# Ser-Pro-Arg

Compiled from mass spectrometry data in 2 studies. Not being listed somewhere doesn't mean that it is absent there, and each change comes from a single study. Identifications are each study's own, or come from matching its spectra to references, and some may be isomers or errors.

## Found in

- cecal contents (Mus musculus): 1 study
- cecal contents (Mus musculus with Eggerthella lenta): 1 study
- large intestine contents (Mus musculus): 1 study
- large intestine contents (Mus musculus with Eggerthella lenta): 1 study
- small intestine contents (Mus musculus): 1 study
- small intestine contents (Mus musculus with Eggerthella lenta): 1 study
- small intestine lumen (microbial community with Homo sapiens): 1 study
- stool (microbial community with Homo sapiens): 1 study